Mus musculus Tnfrsf4, Tumor necrosis factor receptor superfamily member 4

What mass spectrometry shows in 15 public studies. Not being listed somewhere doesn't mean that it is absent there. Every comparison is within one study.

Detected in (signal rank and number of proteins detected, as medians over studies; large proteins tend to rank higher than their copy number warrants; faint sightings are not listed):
- CD8+ T cells | #2500 of 6900 (4 studies, 2100 to 4100)
- Th2 cells | #3000 of 7200 (2 studies, 2200 to 3900)
- CD4+ T cells | #3800 of 6900 (2 studies, 3100 to 4500)
- T cells | #4600 of 7400 (1 study)
- lymph node T cells | #4800 of 7000 (1 study)

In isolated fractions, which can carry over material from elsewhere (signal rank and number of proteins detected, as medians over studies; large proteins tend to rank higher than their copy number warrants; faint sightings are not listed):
- T-cell blasts, T-cell immunological synaptosomes | #650 of 3300 (1 study)
- T-cell blasts, exosomes | #760 of 3100 (1 study)

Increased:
- FOXK1 overexpression vs empty vector, both activated with CD3/CD28 for 48 h, in primary CD4+ T cells from mice transduced with a Foxk1 vector vs primary CD4+ T cells from mice transduced with an empty vector: 1.9x (n=4)
- CD3/CD28 activation for 24 h vs non-stimulated, empty vector, in primary CD4+ T cells from mice transduced with an empty vector: 3.4x (n=4)
- CD3/CD28 activation for 48 h vs non-stimulated, empty vector, in primary CD4+ T cells from mice transduced with an empty vector: 3.2x (n=4)
- CD3/CD28 stimulation for 48 h vs not stimulated, Foxk1 knockout, in CD8+ T cells from wild-type mice: quantified only in KO 48 h (n=4)
- 4.5 h anti-CD3 restimulation vs IL-2 only, wild type, in in vitro activated cytotoxic T lymphocytes from mouse, maintained in IL-2: 2.2x (n=4)
- anti-CD3 restimulation (4.5 h) vs IL-2 maintained unstimulated, both untreated, in mouse cytotoxic T lymphocytes (CD8+ effector T cells) expanded in culture: 1.8x (n=4)
- 24 h activation with anti-CD3/CD28 vs resting, young mice, in naive CD4+ T cells purified from spleens of mice: quantified only in young activated (n=3)

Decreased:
- PD184352 (2 uM) vs no inhibitor, both GP33-stimulated for 24 h, in CD8 T cells sorted from lymph nodes of P14 TCR-transgenic mice after in vitro peptide stimulation: 7.6x (n=3)
- AGN192403 vs vehicle, in anti-CD3-activated CD8 T cells from spleens of OT-I/Cas9 mice, expanded in culture: 1.7x (n=3)
- cycloheximide vs none, during 4.5 h anti-CD3 restimulation, wild type, in in vitro activated cytotoxic T lymphocytes from mouse, maintained in IL-2: 2.8x (n=4)
- cycloheximide vs none, during 4.5 h anti-CD3 restimulation, Usp30 knockout, in in vitro activated cytotoxic T lymphocytes from mouse, maintained in IL-2: 2.2x (n=4)
- doxycycline (4.5 h) vs untreated, both restimulated with anti-CD3, in mouse cytotoxic T lymphocytes (CD8+ effector T cells) expanded in culture: 1.5x (n=4)

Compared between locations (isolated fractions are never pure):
- TIS vs parental cell lysate, in Mus musculus T-cell blasts: 38x higher (n=3)
- exosomes vs parental cell lysate, in Mus musculus T-cell blasts: 25x higher (n=3)
- TIS vs parental cell lysate, in Mus musculus T-cell blasts: 15x higher (n=3)
- exosomes vs parental cell lysate, in Mus musculus T-cell blasts: 57x higher (n=3)